**ECI2 Enoyl-CoA delta isomerase 2 in Homo sapiens (entries 1 to 233 of 934)**

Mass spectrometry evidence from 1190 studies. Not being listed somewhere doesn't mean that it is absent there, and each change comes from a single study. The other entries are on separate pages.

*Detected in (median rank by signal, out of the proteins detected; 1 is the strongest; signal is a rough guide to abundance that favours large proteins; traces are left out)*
- prostate tumor orthograft (Homo sapiens with Mus musculus); no. 77 of 3000 (1 study)
- ES-2 cells; no. 130 of 4800 (1 study)
- liver spheroids; no. 220 of 3700 (2 studies, 200 to 240)
- 2-cell embryo; no. 280 of 6100 (1 study)
- germinal vesicle oocytes; no. 290 of 6000 (1 study)
- induced hepatocytes; no. 300 of 5900 (1 study)
- right atrium; no. 300 of 5200 (2 studies, 230 to 370)
- left ventricle; no. 300 of 5000 (5 studies, 240 to 480)
- kidney tubulointerstitium; no. 390 of 6800 (1 study)
- intestinal organoid monolayers (Homo sapiens with microbial community); no. 380 of 6300 (1 study)
- kidney cortex; no. 330 of 4600 (2 studies, 200 to 460)
- right ventricle myocardium; no. 250 of 2600 (1 study)
- hepatocytes; no. 290 of 3500 (7 studies, 210 to 370)
- prostate cancer organoids; no. 410 of 7100 (1 study)
- heart left ventricle; no. 270 of 3100 (5 studies, 170 to 340)
- left ventricle myocardium; no. 260 of 2700 (3 studies, 200 to 810)
- hepatocyte spheroids; no. 300 of 3200 (3 studies, 210 to 310)
- liver; no. 370 of 4700 (21 studies, middle half 270 to 460)
- retinal pigment epithelium; no. 470 of 7100 (1 study)
- left atrium; no. 410 of 5300 (1 study)
- interventricular septum; no. 440 of 5400 (1 study)
- blastocyst; no. 450 of 5800 (1 study)
- C3A cells; no. 370 of 3400 (1 study)
- mammary xenograft tumor (Homo sapiens with Mus musculus); no. 580 of 8100 (1 study)
- proximal tubular epithelial cells; no. 540 of 6400 (1 study)
- primary hepatocytes; no. 480 of 4900 (3 studies, 340 to 480)
- occipital artery; no. 440 of 4200 (1 study)
- jejunal enterocytes; no. 550 of 6200 (1 study)
- soleus muscle; no. 480 of 4700 (2 studies, 310 to 650)
- RPE1 cells; no. 460 of 3800 (4 studies, 370 to 550)
- valve interstitial cells; no. 640 of 7600 (1 study)
- lung microvascular endothelial cells; no. 520 of 4600 (1 study)
- temporal artery; no. 510 of 4200 (1 study)
- HEK293T cells (Homo sapiens with Severe acute respiratory syndrome coronavirus 2); no. 580 of 5200 (1 study)
- LGG275 astrocytoma cells; no. 600 of 5300 (1 study)
- OV231 cells; no. 700 of 7200 (1 study)
- SK-HEP-1 cells; no. 510 of 3600 (1 study)
- ECRF24 cells; no. 510 of 3300 (1 study)
- kidney; no. 480 of 3000 (9 studies, middle half 310 to 530)
- enteroids; no. 710 of 6300 (1 study)
- EA.hy926 cells; no. 800 of 7900 (2 studies, 780 to 820)
- heart; no. 480 of 2800 (5 studies, 320 to 630)
- renal proximal tubular epithelial cells; no. 790 of 7500 (1 study)
- hTERT RPE-1 cells; no. 790 of 7100 (3 studies, 420 to 930)
- Flp-In T-REx 293 cells; no. 870 of 8300 (1 study)
- myospheres; no. 470 of 2500 (1 study)
- renal proximal tubular epithelial cells (Homo sapiens with BK polyomavirus); no. 830 of 7500 (1 study)
- differentiated neural progenitor cells; no. 740 of 5900 (1 study)
- HUVEC; no. 760 of 6000 (7 studies, 300 to 2600)
- adrenal medulla; no. 490 of 2400 (1 study)
- pericytes; no. 800 of 6500 (1 study)
- pericytes (Homo sapiens with Human immunodeficiency virus 1 with Severe acute respiratory syndrome coronavirus 2); no. 800 of 6500 (1 study)
- HGEK-16 gingival keratinocytes; no. 560 of 3100 (1 study)
- BT-474 cells; no. 770 of 5800 (4 studies, 260 to 1100)
- glioma stem cells; no. 860 of 7000 (3 studies, 710 to 1200)
- iPSC-derived cardiomyocytes; no. 790 of 6000 (7 studies, 400 to 2800)
- pericytes (Homo sapiens with Severe acute respiratory syndrome coronavirus 2); no. 830 of 6500 (1 study)
- cultured breast cell line; no. 900 of 6900 (1 study)
- cancer-associated fibroblasts; no. 880 of 6700 (2 studies, 590 to 1200)
- intestinal epithelial cell monolayers; no. 800 of 5500 (1 study)
- oocytes; no. 470 of 1900 (1 study)
- brain endothelial cells; no. 1000 of 8500 (1 study)
- KGN cells; no. 710 of 4100 (3 studies, 570 to 980)
- Panc 10.05 cells; no. 820 of 5500 (1 study)
- HGEK-16 gingival keratinocytes (Homo sapiens with Aggregatibacter aphrophilus); no. 640 of 3300 (1 study)
- jejunal enteroids; no. 910 of 6700 (1 study)
- HGEK-16 gingival keratinocytes (Homo sapiens with Aggregatibacter aphrophilus with Aggregatibacter actinomycetemcomitans); no. 650 of 3300 (1 study)
- PC-3 cells; no. 860 of 5800 (8 studies, middle half 690 to 980)
- MCF7-TR cells; no. 630 of 3100 (1 study)
- right atrial appendage; no. 710 of 3900 (1 study)
- HepG2 cells; no. 880 of 6000 (18 studies, middle half 650 to 1000)
- type 1 skeletal muscle fibers; no. 500 of 1900 (1 study)
- GAMG cells; no. 940 of 6600 (1 study)
- testis; no. 880 of 5700 (1 study)
- DKFZ-BT66 cells; no. 880 of 5700 (1 study)
- HSMM-C3 cells; no. 760 of 4100 (1 study)
- sperm; no. 610 of 2600 (9 studies, middle half 560 to 1100)
- HGEK-16 gingival keratinocytes (Homo sapiens with Aggregatibacter actinomycetemcomitans); no. 690 of 3300 (1 study)
- DKFZ-BT40 cells; no. 910 of 5600 (1 study)
- Ishikawa cells; no. 880 of 5400 (2 studies, 700 to 1100)
- bladder cancer cell lines; no. 860 of 4900 (1 study)
- iPSC-derived myoblasts; no. 940 of 5700 (1 study)
- LNCaP cells; no. 880 of 5000 (8 studies, middle half 450 to 1100)
- HFFF-TERT fibroblasts (Homo sapiens with Human betaherpesvirus 5); no. 1100 of 7000 (2 studies, 910 to 1200)
- fibroblasts (Homo sapiens with human cytomegalovirus); no. 1000 of 6600 (1 study)
- HLE-B3 cells; no. 860 of 4600 (1 study)
- prostate tumor xenograft; no. 490 of 1500 (1 study)
- mobilized peripheral blood CD34+ cells; no. 1200 of 8300 (1 study)
- cholangiocytes; no. 1100 of 7500 (1 study)
- jejunal mucosa; no. 1000 of 6400 (1 study)
- choroid plexus organoids; no. 1000 of 6300 (1 study)
- colorectal cancer organoid cells; no. 900 of 4700 (2 studies, 500 to 1300)
- left atrial appendage; no. 620 of 2200 (1 study)
- skeletal muscle fibers; no. 620 of 2200 (7 studies, 310 to 830)
- RCC4 cells; no. 1100 of 6300 (1 study)
- T47D cells; no. 870 of 4300 (8 studies, middle half 640 to 1100)
- dermal lymphatic endothelial cells; no. 910 of 4600 (1 study)
- HCC1937 cells; no. 860 of 4100 (1 study)
- fibroblasts (Homo sapiens with Murine respirovirus); no. 1200 of 7300 (1 study)
- skeletal muscle; no. 620 of 2100 (17 studies, middle half 510 to 790)
- BT40 cells; no. 930 of 4600 (1 study)
- HFFF-TERT fibroblasts (Homo sapiens with human cytomegalovirus); no. 1000 of 5800 (1 study)
- hepatocyte-like cells; no. 780 of 3300 (1 study)
- NCI-H660 cells; no. 1300 of 9500 (1 study)
- triple-negative breast cancer cells; no. 660 of 2300 (1 study)
- NCI-H292 cells; no. 620 of 2000 (1 study)
- amniotic fluid cells; no. 720 of 2700 (1 study)
- 1321N1 cells; no. 1500 of 11000 (1 study)
- pancreas; no. 950 of 4500 (5 studies, 880 to 2400)
- myocardium; no. 760 of 2800 (1 study)
- SW48 cells; no. 830 of 3400 (1 study)
- AC16 cells (Homo sapiens with Severe acute respiratory syndrome coronavirus 2); no. 950 of 4400 (1 study)
- cerebral organoids; no. 1100 of 5400 (9 studies, middle half 900 to 1300)
- HepaRG cells; no. 670 of 2200 (3 studies, 650 to 750)
- A431/CCKBR cells; no. 850 of 3500 (1 study)
- cardiac microtissue; no. 830 of 3300 (1 study)
- granulosa cells; no. 920 of 4000 (4 studies, 730 to 1500)
- HBLAK cells; no. 710 of 2400 (1 study)
- glioblastoma stem cells; no. 790 of 2900 (2 studies, 630 to 950)
- Hep3B2.1-7 cells; no. 1200 of 6600 (1 study)
- VM-Cub-1 cells; no. 720 of 2400 (1 study)
- coronary artery endothelial cells; no. 920 of 3900 (4 studies, 530 to 1800)
- kidney endothelial cells; no. 1400 of 8500 (1 study)
- HEK293A cells; no. 980 of 4400 (1 study)
- SNU-423 cells; no. 1200 of 6600 (1 study)
- T-REx-293 cells; no. 1300 of 7100 (2 studies, 1000 to 1500)
- type 2 skeletal muscle fibers; no. 650 of 1900 (1 study)
- SaOS-2 cells; no. 1100 of 5400 (2 studies, 780 to 1400)
- adrenal gland; no. 1200 of 6300 (3 studies, 690 to 1800)
- imBMEP-A cells; no. 890 of 3500 (1 study)
- glioblastoma primary cells; no. 850 of 3200 (1 study)
- HK-2 cells (Homo sapiens with Severe acute respiratory syndrome coronavirus 2); no. 1000 of 4300 (1 study)
- endothelial cells; no. 790 of 2700 (2 studies, 520 to 1100)
- lung endothelial cells; no. 1400 of 8500 (1 study)
- osteoblasts; no. 1300 of 7100 (1 study)
- PeTa cells; no. 950 of 3700 (1 study)
- kidney organoids; no. 970 of 3800 (2 studies, 340 to 1600)
- VL-17A cells; no. 1200 of 6100 (1 study)
- H226 cells; no. 890 of 3100 (1 study)
- trophectoderm stem cells; no. 870 of 3000 (1 study)
- aortic endothelial cells; no. 1200 of 6100 (2 studies, 1200 to 1300)
- MEG-01 cells; no. 1400 of 7300 (2 studies, 820 to 1900)
- NCI-H929 cells; no. 1500 of 8500 (1 study)
- HepAD38 cells; no. 1100 of 4400 (1 study)
- meibomian gland carcinoma cells; no. 980 of 3800 (1 study)
- NCI-H2030 cells; no. 1200 of 5600 (2 studies, 840 to 1600)
- COR-L24 cells; no. 1500 of 8500 (1 study)
- WaGa cells (Homo sapiens with Merkel cell polyomavirus); no. 1000 of 4200 (1 study)
- HFFF-TERT fibroblasts; no. 1300 of 6900 (2 studies, 1000 to 1600)
- PEER cells; no. 950 of 3400 (1 study)
- iPSC-derived cardiac cells; no. 1300 of 6800 (1 study)
- KG-1a cells; no. 1300 of 6000 (1 study)
- cancer cell lines; no. 1400 of 6900 (2 studies, 1300 to 1400)
- cardiac organoids; no. 1200 of 5200 (2 studies, 850 to 1500)
- OVCAR-8 cells; no. 1300 of 6000 (3 studies, 870 to 2000)
- BJ fibroblasts; no. 820 of 2500 (1 study)
- brain microvascular endothelial cells; no. 1200 of 4900 (5 studies, 830 to 1400)
- hepatic stellate cells; no. 1300 of 6400 (1 study)
- HFFF-TERT fibroblasts (Homo sapiens with Vaccinia virus); no. 1400 of 6900 (2 studies, 1100 to 1700)
- LX-2 cells; no. 1400 of 7300 (2 studies, 950 to 1900)
- MEL202 R625G-DEG cells; no. 1500 of 7900 (1 study)
- pancreatic β-like cell spheroids; no. 820 of 2400 (1 study)
- sensorimotor cortex; no. 960 of 3200 (1 study)
- synovial fibroblasts; no. 1300 of 6000 (1 study)
- brown adipocytes; no. 940 of 3100 (1 study)
- A431 cells; no. 1300 of 6200 (4 studies, 870 to 1500)
- muscle-tendon tissue; no. 940 of 3000 (1 study)
- HMC3 cells; no. 1600 of 8100 (2 studies, 1400 to 1800)
- LM3 cells; no. 1300 of 5300 (1 study)
- prostate cancer cells; no. 1200 of 4500 (4 studies, 340 to 1900)
- OV81.2 cells; no. 1500 of 7200 (1 study)
- endothelial colony forming cells; no. 1600 of 8300 (1 study)
- pancreatic stellate cells; no. 910 of 2600 (2 studies, 670 to 1100)
- Jurkat cells; no. 1400 of 6200 (17 studies, middle half 1200 to 1800)
- neural stem cells; no. 1600 of 8400 (2 studies, 1400 to 1800)
- mammary epithelial and breast cancer cell lines; no. 1200 of 4300 (1 study)
- U1 cells (Homo sapiens with Human immunodeficiency virus 1); no. 1400 of 6400 (1 study)
- kidney tubules; no. 1300 of 5000 (1 study)
- tubulointerstitium; no. 640 of 1300 (1 study)
- liver sinusoidal endothelial cells; no. 1500 of 6800 (1 study)
- iris; no. 950 of 2800 (1 study)
- A2780 cells; no. 1400 of 6100 (4 studies, 840 to 1800)
- K562 cells; no. 1400 of 5900 (24 studies, middle half 1100 to 1700)
- dermal fibroblasts; no. 1300 of 5300 (10 studies, middle half 990 to 1600)
- ovarian clear cell carcinoma cells; no. 1400 of 6100 (1 study)
- HEK293 cells; no. 1400 of 5900 (46 studies, middle half 1200 to 1900)
- middle temporal gyrus; no. 1000 of 3200 (1 study)
- MIA PaCa-2 cells; no. 1300 of 5200 (11 studies, middle half 900 to 2000)
- CHLA-266 cells; no. 980 of 2700 (1 study)
- paraganglioma; no. 1100 of 3500 (1 study)
- H4 neuroglioma cells; no. 1100 of 3500 (1 study)
- SKOV3-IP1 cells; no. 1500 of 6300 (1 study)
- Hs 578T cells; no. 1400 of 5800 (1 study)
- mesangial cells; no. 1600 of 6800 (1 study)
- skin fibroblasts; no. 1200 of 4100 (9 studies, middle half 930 to 1400)
- skeletal muscle myotubes; no. 1100 of 3400 (2 studies, 790 to 1400)
- bone marrow mesenchymal stem cells; no. 1200 of 4000 (3 studies, 760 to 1500)
- SW620 cells; no. 1500 of 6500 (5 studies, 1400 to 2100)
- dental pulp stem cells; no. 1300 of 4400 (1 study)
- adipocytes; no. 1200 of 3700 (2 studies, 630 to 1700)
- HaCaT cells (Homo sapiens with Human alphaherpesvirus 1); no. 1400 of 5800 (1 study)
- PC-3 and PC-3M cells; no. 980 of 2600 (1 study)
- NALM-6 cells; no. 1700 of 8100 (1 study)
- exocrine pancreas; no. 1500 of 5800 (2 studies, 1200 to 1700)
- UT-7 cells; no. 1500 of 5900 (1 study)
- mesenchymal stem cells; no. 1300 of 4800 (4 studies, 1000 to 1500)
- lymphoma cell lines; no. 1800 of 9100 (1 study)
- 293T cells; no. 1400 of 5400 (2 studies, 1100 to 1700)
- cortical organoids; no. 1300 of 4900 (4 studies, 810 to 1700)
- SNU-387 cells; no. 1500 of 6300 (2 studies, 1400 to 1700)
- Huh7 cells (Homo sapiens with MERS coronavirus); no. 1600 of 6900 (1 study)
- N/TERT-1 keratinocytes; no. 1600 of 6900 (1 study)
- AMO-1 cells; no. 1400 of 5300 (1 study)
- craniopharyngioma; no. 1200 of 3600 (1 study)
- SK-OV-3 cells; no. 1300 of 4400 (4 studies, 920 to 2600)
- leukemic stem/progenitor cells; no. 1700 of 7800 (1 study)
- neural progenitor cells; no. 1600 of 6500 (4 studies, 410 to 3400)
- Tig120 fibroblasts; no. 1200 of 3500 (1 study)
- glioblastoma tumor; no. 1100 of 3100 (1 study)
- MDA-MB-231 cells; no. 1400 of 4700 (33 studies, middle half 1100 to 1700)
- HMEC-1 cells; no. 1100 of 3300 (1 study)
- SK-MEL-28 cells; no. 2100 of 11000 (1 study)
- small intestine epithelium; no. 590 of 890 (1 study)
- 293T cells (Homo sapiens with Severe acute respiratory syndrome coronavirus 2); no. 1700 of 7600 (1 study)
- TIG-3 cells; no. 1600 of 6700 (1 study)
- prostate; no. 1000 of 2500 (3 studies, 650 to 1000)
- H1299 cells; no. 1700 of 7300 (3 studies, 1600 to 2400)
- TT cells; no. 1800 of 8100 (1 study)
- MOLT-4 cells; no. 1500 of 5600 (2 studies, 1200 to 1800)
- AC16 cells; no. 1600 of 6500 (2 studies, 1200 to 2000)
- A549-hACE2 cells; no. 1600 of 6700 (1 study)
- OPM-2 cells; no. 1800 of 8100 (1 study)
- memory T cells; no. 1500 of 5500 (1 study)